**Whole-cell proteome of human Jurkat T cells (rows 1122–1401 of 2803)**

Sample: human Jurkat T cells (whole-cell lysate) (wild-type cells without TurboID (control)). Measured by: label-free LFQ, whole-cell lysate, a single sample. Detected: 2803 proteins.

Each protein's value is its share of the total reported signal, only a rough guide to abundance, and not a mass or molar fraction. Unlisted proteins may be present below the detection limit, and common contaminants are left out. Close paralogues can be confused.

| Gene | Protein name | Amount (ppm) |
| --- | --- | --- |
| PSMG1 | Proteasome assembly chaperone 1 | 100 |
| CBX1 | Chromobox protein homolog 1 | 100 |
| PFDN1 | Prefoldin subunit 1 | 100 |
| FMNL1 | Formin-like protein 1 | 100 |
| DDI2 | Protein DDI1 homolog 2 | 100 |
| NANS | N-acetylneuraminate-9-phosphate synthase | 100 |
| PRKAA1 | 5'-AMP-activated protein kinase catalytic subunit alpha-1 | 100 |
| CORO7 | Coronin-7 | 100 |
| AP3D1 | AP-3 complex subunit delta-1 | 100 |
| ZPR1 | Zinc finger protein ZPR1 | 100 |
| ARPC3 | Actin-related protein 2/3 complex subunit 3 | 100 |
| NUP98 | Nuclear pore complex protein Nup98-Nup96 | 99 |
| STAT3 | Signal transducer and activator of transcription 3 | 99 |
| MDC1 | Mediator of DNA damage checkpoint protein 1 | 99 |
| PRPF3 | U4/U6 small nuclear ribonucleoprotein Prp3 | 99 |
| NUP133 | Nuclear pore complex protein Nup133 | 99 |
| ALDOC | Fructose-bisphosphate aldolase C | 98 |
| MOB1B/MOB1A | MOB kinase activator 1B | 98 |
| FAF1 | FAS-associated factor 1 | 98 |
| WDR3 | WD repeat-containing protein 3 | 98 |
| KLC1 | Kinesin light chain 1 | 97 |
| RAB7A | Ras-related protein Rab-7a | 97 |
| NAA50 | N-alpha-acetyltransferase 50 | 97 |
| SUMO1 | Small ubiquitin-related modifier 1 | 97 |
| PSMD10 | 26S proteasome non-ATPase regulatory subunit 10 | 97 |
| LSM3 | U6 snRNA-associated Sm-like protein LSm3 | 97 |
| NIPSNAP1 | Protein NipSnap homolog 1 | 97 |
| HNRNPH2 | Heterogeneous nuclear ribonucleoprotein H2 | 96 |
| ACO1 | Cytoplasmic aconitate hydratase | 96 |
| ABCF2 | ATP-binding cassette sub-family F member 2 | 96 |
| ASF1B | Histone chaperone ASF1B | 96 |
| PCNP | PEST proteolytic signal-containing nuclear protein | 95 |
| HADHB | Trifunctional enzyme subunit beta, mitochondrial | 95 |
| UBE2S | Ubiquitin-conjugating enzyme E2 S | 95 |
| AP2A1 | AP-2 complex subunit alpha-1 | 95 |
| STAT1 | Signal transducer and activator of transcription 1-alpha/beta | 95 |
| DR1 | Protein Dr1 | 94 |
| LSM4 | U6 snRNA-associated Sm-like protein LSm4 | 94 |
| WDR43 | WD repeat-containing protein 43 | 94 |
| KIFC1 | Kinesin-like protein KIFC1 | 94 |
| PDAP1 | 28 kDa heat- and acid-stable phosphoprotein | 94 |
| TNPO2 | Transportin-2 | 94 |
| MFAP1 | Microfibrillar-associated protein 1 | 94 |
| RAB6B/RAB6A | Ras-related protein Rab-6B | 94 |
| WDR82 | WD repeat-containing protein 82 | 94 |
| TCEA1 | Transcription elongation factor A protein 1 | 94 |
| IK | Protein Red | 93 |
| CYCS | Cytochrome c | 93 |
| EXOSC10 | Exosome complex component 10 | 93 |
| CHMP4B | Charged multivesicular body protein 4b | 93 |
| PRPF31 | U4/U6 small nuclear ribonucleoprotein Prp31 | 93 |
| MYCBP | c-Myc-binding protein | 93 |
| BLVRA | Biliverdin reductase A | 92 |
| DYNC1LI1 | Cytoplasmic dynein 1 light intermediate chain 1 | 92 |
| ELF1 | ETS-related transcription factor Elf-1 | 92 |
| TFG | Protein TFG | 92 |
| SERPINB8 | Serpin B8 | 92 |
| ENOPH1 | Enolase-phosphatase E1 | 92 |
| RO60 | RNA-binding protein RO60 | 92 |
| ATG3 | Ubiquitin-like-conjugating enzyme ATG3 | 92 |
| PRKACB | cAMP-dependent protein kinase catalytic subunit beta | 92 |
| CTSC | Dipeptidyl peptidase 1 | 91 |
| COPZ1 | Coatomer subunit zeta-1 | 91 |
| NUP43 | Nucleoporin Nup43 | 91 |
| CPSF7 | Cleavage and polyadenylation specificity factor subunit 7 | 91 |
| RBM26 | RNA-binding protein 26 | 91 |
| PPM1A | Protein phosphatase 1A | 91 |
| MAD2L1 | Mitotic spindle assembly checkpoint protein MAD2A | 90 |
| PRPSAP1 | Phosphoribosyl pyrophosphate synthase-associated protein 1 | 90 |
| LSM6 | U6 snRNA-associated Sm-like protein LSm6 | 90 |
| USP10 | Ubiquitin carboxyl-terminal hydrolase 10 | 90 |
| H3C1/H3-4/H3-5 | Histone H3.1 | 90 |
| BZW2 | eIF5-mimic protein 1 | 90 |
| EEF1E1 | Eukaryotic translation elongation factor 1 epsilon-1 | 90 |
| PRRC1 | Protein PRRC1 | 90 |
| EMG1 | Ribosomal RNA small subunit methyltransferase NEP1 | 90 |
| HLA-A/HLA-H | HLA class I histocompatibility antigen, A alpha chain | 90 |
| BAG2 | BAG family molecular chaperone regulator 2 | 89 |
| TSR1 | Pre-rRNA-processing protein TSR1 homolog | 89 |
| IDE | Insulin-degrading enzyme | 89 |
| ECH1 | Delta(3,5)-Delta(2,4)-dienoyl-CoA isomerase, mitochondrial | 89 |
| DDX47 | Probable ATP-dependent RNA helicase DDX47 | 89 |
| ELOB | Elongin-B | 88 |
| IGF2BP3 | Insulin-like growth factor 2 mRNA-binding protein 3 | 88 |
| GPKOW | G-patch domain and KOW motifs-containing protein | 88 |
| TCF12 | Transcription factor 12 | 88 |
| SF3B6 | Splicing factor 3B subunit 6 | 88 |
| TMOD3 | Tropomodulin-3 | 88 |
| B3KXD6 |  | 87 |
| PDCD11 | Protein RRP5 homolog | 87 |
| POGZ | Pogo transposable element with ZNF domain | 87 |
| NUDCD2 | NudC domain-containing protein 2 | 87 |
| PKN1 | Serine/threonine-protein kinase N1 | 87 |
| AP1G1 | AP-1 complex subunit gamma-1 | 87 |
| AARSD1 | Alanyl-tRNA editing protein Aarsd1 | 87 |
| PPP4R2 | Serine/threonine-protein phosphatase 4 regulatory subunit 2 | 87 |
| HDLBP | Vigilin | 87 |
| PBRM1 | Protein polybromo-1 | 87 |
| STRBP | Spermatid perinuclear RNA-binding protein | 86 |
| CUL2 | Cullin-2 | 86 |
| GRK2 | Beta-adrenergic receptor kinase 1 | 86 |
| ACO2 | Aconitate hydratase, mitochondrial | 86 |
| ARHGAP1 | Rho GTPase-activating protein 1 | 86 |
| POLR2H | DNA-directed RNA polymerases I, II, and III subunit RPABC3 | 85 |
| IQGAP2 | Ras GTPase-activating-like protein IQGAP2 | 85 |
| AP1B1 | AP-1 complex subunit beta-1 | 85 |
| NUP160 | Nuclear pore complex protein Nup160 | 85 |
| FRG1 | Protein FRG1 | 85 |
| CPSF2 | Cleavage and polyadenylation specificity factor subunit 2 | 84 |
| NAA35 | N-alpha-acetyltransferase 35, NatC auxiliary subunit | 84 |
| CRYZ | Quinone oxidoreductase | 84 |
| CDK11B | Cyclin-dependent kinase 11B | 84 |
| PPA2 | Inorganic pyrophosphatase 2, mitochondrial | 84 |
| ZNF207 | BUB3-interacting and GLEBS motif-containing protein ZNF207 | 84 |
| LIG3 | DNA ligase 3 | 84 |
| UBE2K | Ubiquitin-conjugating enzyme E2 K | 84 |
| NUCB2 | Nucleobindin-2 | 84 |
| DENR | Density-regulated protein | 83 |
| UBE2D2/UBE2D3 | Ubiquitin-conjugating enzyme E2 D2 | 83 |
| IFT25 | Intraflagellar transport protein 25 homolog | 83 |
| GTF2F1 | General transcription factor IIF subunit 1 | 83 |
| UBAP2 | Ubiquitin-associated protein 2 | 83 |
| UBE2O | (E3-independent) E2 ubiquitin-conjugating enzyme | 83 |
| ARF5 | ADP-ribosylation factor 5 | 83 |
| COPS8 | COP9 signalosome complex subunit 8 | 83 |
| CCNL1 | Cyclin-L1 | 83 |
| CPNE1 | Copine-1 | 82 |
| MYG1 | MYG1 exonuclease | 82 |
| TRIM25 | E3 ubiquitin/ISG15 ligase TRIM25 | 82 |
| ZRANB2 | Zinc finger Ran-binding domain-containing protein 2 | 82 |
| INTS13 | Integrator complex subunit 13 | 82 |
| COX6B1 | Cytochrome c oxidase subunit 6B1 | 82 |
| ARRB2 | Beta-arrestin-2 | 82 |
| NCAPD3 | Condensin-2 complex subunit D3 | 81 |
| DCAF13 | DDB1- and CUL4-associated factor 13 | 81 |
| DSTN | Destrin | 81 |
| PYGB | Glycogen phosphorylase, brain form | 81 |
| CELF1 | CUGBP Elav-like family member 1 | 80 |
| DEF6 | Differentially expressed in FDCP 6 homolog | 80 |
| UNC13D | Protein unc-13 homolog D | 80 |
| CDC73 | Parafibromin | 80 |
| RBM12 | RNA-binding protein 12 | 80 |
| DDX41 | Probable ATP-dependent RNA helicase DDX41 | 80 |
| NUP62 | Nuclear pore glycoprotein p62 | 80 |
| GFUS | GDP-L-fucose synthase | 80 |
| PLPBP | Pyridoxal phosphate homeostasis protein | 79 |
| PPP1R8 | Nuclear inhibitor of protein phosphatase 1 | 79 |
| PPT1 | Palmitoyl-protein thioesterase 1 | 79 |
| SMARCD1 | SWI/SNF-related matrix-associated actin-dependent regulator of chromatin subfamily D member 1 | 79 |
| AKAP8 | A-kinase anchor protein 8 | 79 |
| ADD1 | Alpha-adducin | 79 |
| UFL1 | E3 UFM1-protein ligase 1 | 79 |
| MCMBP | Mini-chromosome maintenance complex-binding protein | 79 |
| NAGK | N-acetyl-D-glucosamine kinase | 79 |
| PPP4R3A | Serine/threonine-protein phosphatase 4 regulatory subunit 3A | 79 |
| MDN1 | Midasin | 79 |
| ADRM1 | Proteasomal ubiquitin receptor ADRM1 | 79 |
| PSMF1 | Proteasome inhibitor PI31 subunit | 79 |
| GGCT | Gamma-glutamylcyclotransferase | 78 |
| PSMD5 | 26S proteasome non-ATPase regulatory subunit 5 | 78 |
| ME2 | NAD-dependent malic enzyme, mitochondrial | 78 |
| XAB2 | Pre-mRNA-splicing factor SYF1 | 78 |
| BCAT1 | Branched-chain-amino-acid aminotransferase, cytosolic | 78 |
| NRDC | Nardilysin | 78 |
| PSMB9 | Proteasome subunit beta type-9 | 78 |
| AHCYL1/AHCYL2 | S-adenosylhomocysteine hydrolase-like protein 1 | 78 |
| STK24 | Serine/threonine-protein kinase 24 | 78 |
| CCDC86 | Coiled-coil domain-containing protein 86 | 78 |
| TXNDC5 | Thioredoxin domain-containing protein 5 | 78 |
| DCUN1D5 | DCN1-like protein 5 | 78 |
| DYNLRB1 | Dynein light chain roadblock-type 1 | 78 |
| RBM17 | Splicing factor 45 | 78 |
| GNL3 | Guanine nucleotide-binding protein-like 3 | 78 |
| BSG | Basigin | 78 |
| HSPA4L | Heat shock 70 kDa protein 4L | 78 |
| MMS19 | MMS19 nucleotide excision repair protein homolog | 78 |
| CZIB | CXXC motif containing zinc binding protein | 78 |
| ECHDC1 | Ethylmalonyl-CoA decarboxylase | 78 |
| ATP6V1G1 | V-type proton ATPase subunit G 1 | 77 |
| VPS28 | Vacuolar protein sorting-associated protein 28 homolog | 77 |
| C9orf78 | Splicing factor C9orf78 | 77 |
| TXLNA | Alpha-taxilin | 77 |
| HSPA14 | Heat shock 70 kDa protein 14 | 77 |
| EPB41 | Protein 4.1 | 77 |
| SMARCC2 | SWI/SNF complex subunit SMARCC2 | 77 |
| TERF2IP | Telomeric repeat-binding factor 2-interacting protein 1 | 77 |
| LGALS9 | Galectin-9 | 77 |
| HBS1L | HBS1-like protein | 77 |
| GSK3B | Glycogen synthase kinase-3 beta | 77 |
| RCOR1 | REST corepressor 1 | 77 |
| NEK7 | Serine/threonine-protein kinase Nek7 | 77 |
| TBCE | Tubulin-specific chaperone E | 76 |
| DPF2 | Zinc finger protein ubi-d4 | 76 |
| POLR2E | DNA-directed RNA polymerases I, II, and III subunit RPABC1 | 76 |
| NELFA | Negative elongation factor A | 76 |
| NCOA5 | Nuclear receptor coactivator 5 | 76 |
| MRPS22 | Small ribosomal subunit protein mS22 | 76 |
| NFKB1 | Nuclear factor NF-kappa-B p105 subunit | 76 |
| STK39 | STE20/SPS1-related proline-alanine-rich protein kinase | 76 |
| VPS26A | Vacuolar protein sorting-associated protein 26A | 76 |
| PDXP | Chronophin | 75 |
| HEATR1 | HEAT repeat-containing protein 1 | 75 |
| RSU1 | Ras suppressor protein 1 | 75 |
| GNPNAT1 | Glucosamine 6-phosphate N-acetyltransferase | 75 |
| ANXA2/ANXA2P2 | Annexin A2 | 75 |
| BAZ1A | Bromodomain adjacent to zinc finger domain protein 1A | 75 |
| ANXA7 | Annexin A7 | 75 |
| GATAD2B | Transcriptional repressor p66-beta | 75 |
| KPNA1 | Importin subunit alpha-5 | 74 |
| DAXX | Death domain-associated protein 6 | 74 |
| CIP2A | Protein CIP2A | 74 |
| CTR9 | RNA polymerase-associated protein CTR9 homolog | 74 |
| SCAF4 | SR-related and CTD-associated factor 4 | 74 |
| CPSF3 | Cleavage and polyadenylation specificity factor subunit 3 | 74 |
| RPS26/RPS26P11 | Small ribosomal subunit protein eS26 | 73 |
| BYSL | Bystin | 73 |
| GMNN | Geminin | 73 |
| PPP4C | Serine/threonine-protein phosphatase 4 catalytic subunit | 73 |
| CASP2 | Caspase-2 | 73 |
| POMP | Proteasome maturation protein | 72 |
| FAU | Ubiquitin-like FUBI-ribosomal protein eS30 fusion protein | 72 |
| TRIR | Telomerase RNA component interacting RNase | 72 |
| MAPK14 | Mitogen-activated protein kinase 14 | 72 |
| GRIPAP1 | GRIP1-associated protein 1 | 71 |
| C12orf57 | Protein C10 | 71 |
| FANCD2 | Fanconi anemia group D2 protein | 71 |
| LMBRD2 | G-protein coupled receptor-associated protein LMBRD2 | 71 |
| DPY30 | Protein dpy-30 homolog | 71 |
| MYEF2 | Myelin expression factor 2 | 70 |
| UBE3A | Ubiquitin-protein ligase E3A | 70 |
| CPNE3 | Copine-3 | 70 |
| TAF15 | TATA-binding protein-associated factor 2N | 70 |
| LCP2 | Lymphocyte cytosolic protein 2 | 70 |
| ARL3 | ADP-ribosylation factor-like protein 3 | 70 |
| TERF2 | Telomeric repeat-binding factor 2 | 70 |
| DOCK10 | Dedicator of cytokinesis protein 10 | 70 |
| LZIC | Protein LZIC | 70 |
| SNX5 | Sorting nexin-5 | 70 |
| CIAPIN1 | Anamorsin | 69 |
| UBXN7 | UBX domain-containing protein 7 | 69 |
| NUFIP2 | FMR1-interacting protein NUFIP2 | 69 |
| RELA | Transcription factor p65 | 69 |
| CHLSN | Protein cholesin | 69 |
| CBL | E3 ubiquitin-protein ligase CBL | 69 |
| KYAT3 | Kynurenine--oxoglutarate transaminase 3 | 69 |
| UBE2V1 | Ubiquitin-conjugating enzyme E2 variant 1 | 69 |
| ARPC1A | Actin-related protein 2/3 complex subunit 1A | 68 |
| ADI1 | Acireductone dioxygenase | 68 |
| UBA3 | NEDD8-activating enzyme E1 catalytic subunit | 68 |
| WDR75 | WD repeat-containing protein 75 | 68 |
| ZC3H15 | Zinc finger CCCH domain-containing protein 15 | 68 |
| EPB41L2 | Band 4.1-like protein 2 | 68 |
| PRKAG1 | 5'-AMP-activated protein kinase subunit gamma-1 | 68 |
| NIP7 | 60S ribosome subunit biogenesis protein NIP7 homolog | 68 |
| DDAH2 | Putative hydrolase DDAH2 | 68 |
| SAP18 | Histone deacetylase complex subunit SAP18 | 68 |
| PIN4 | Peptidyl-prolyl cis-trans isomerase NIMA-interacting 4 | 67 |
| PDCD4 | Programmed cell death protein 4 | 67 |
| GRPEL1 | GrpE protein homolog 1, mitochondrial | 67 |
| IMPG2 | Interphotoreceptor matrix proteoglycan 2 | 67 |
| SCAF11 | Protein SCAF11 | 67 |
| CNP | 2',3'-cyclic-nucleotide 3'-phosphodiesterase | 67 |
| VPS4A | Vacuolar protein sorting-associated protein 4A | 67 |
| FKBP2 | Peptidyl-prolyl cis-trans isomerase FKBP2 | 67 |
| MPST | 3-mercaptopyruvate sulfurtransferase | 66 |
| RAB14 | Ras-related protein Rab-14 | 66 |
| LMAN1 | Protein ERGIC-53 | 66 |
| CLUH | Clustered mitochondria protein homolog | 66 |
| RIF1 | Telomere-associated protein RIF1 | 66 |
| ERAP1 | Endoplasmic reticulum aminopeptidase 1 | 66 |
| PTMA | Prothymosin alpha | 66 |
| MAPKAPK3 | MAP kinase-activated protein kinase 3 | 66 |
| SEC16A | Protein transport protein Sec16A | 66 |
| ATOX1 | Copper transport protein ATOX1 | 66 |
| NPC2 | NPC intracellular cholesterol transporter 2 | 66 |
| CANX | Calnexin | 66 |
| IDH3A | Isocitrate dehydrogenase [NAD] subunit alpha, mitochondrial | 66 |
| CD81 | CD81 antigen | 66 |
| DNPEP | Aspartyl aminopeptidase | 66 |
| NCK1 | SH2/SH3 adapter protein NCK1 | 65 |